Title: CGG triplet repeat binding protein 1 (Cggbp1), Rattus norvegicus

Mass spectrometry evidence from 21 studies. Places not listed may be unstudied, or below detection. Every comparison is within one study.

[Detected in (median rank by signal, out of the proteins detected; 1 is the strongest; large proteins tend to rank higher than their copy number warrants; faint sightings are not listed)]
* thymus	no. 1200 of 3800 (1 study)
* INS-1E cells	no. 2000 of 10000 (1 study)
* atrial cardiomyocytes	no. 1500 of 4400 (1 study)
* primitive heart tube	no. 2100 of 7100 (1 study)
* spinal cord	no. 2300 of 7100 (1 study)
* heart primordium	no. 2400 of 7200 (1 study)
* glomerulus	no. 2400 of 6200 (1 study)
* R28 cells	no. 2000 of 4200 (1 study)
* astrocytes	no. 1900 of 3700 (1 study)
* cardiomyocytes	no. 2100 of 4000 (1 study)
* kidney tubules	no. 2600 of 5900 (1 study)
* PC12 cells	no. 2100 of 3900 (1 study)
* lung	no. 3200 of 7600 (2 studies, 2900 to 3400)
* cultured neuronal cells	no. 3100 of 6300 (1 study)
* kidney	no. 4000 of 7600 (2 studies, 3500 to 4500)
* liver	no. 3600 of 5900 (2 studies, 2900 to 4200)
* heart	no. 4000 of 6500 (2 studies, 3600 to 4300)
* INS-1 cells	no. 3500 of 5000 (1 study)
* neurointermediate lobe of pituitary	no. 4600 of 7800 (1 study)

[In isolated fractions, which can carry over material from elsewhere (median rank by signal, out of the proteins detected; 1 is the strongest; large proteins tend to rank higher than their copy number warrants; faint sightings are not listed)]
* INS-1E cells, membranes	no. 1100 of 9300 (1 study)

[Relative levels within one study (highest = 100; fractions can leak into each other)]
* fractions of INS-1E cells: membranes 100, whole 47, nucleus 11, cytoplasm 10

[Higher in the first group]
* NHE6 knockout vs wild type, in hippocampus of 8.5-month-old male rats: 1.7-fold (n=7)

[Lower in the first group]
* thapsigargin 200 nM (24 h) vs untreated, in rat INS-1E insulinoma cells: 1.5-fold (n=2)

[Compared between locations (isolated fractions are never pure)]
* cytoplasm vs total lysate, in Rattus norvegicus INS-1E cells: 5.3-fold lower (n=3)
* membrane fraction vs total lysate, in Rattus norvegicus INS-1E cells: 1.7-fold higher (n=3)
* nucleus vs total lysate, in Rattus norvegicus INS-1E cells: 4.3-fold lower (n=3)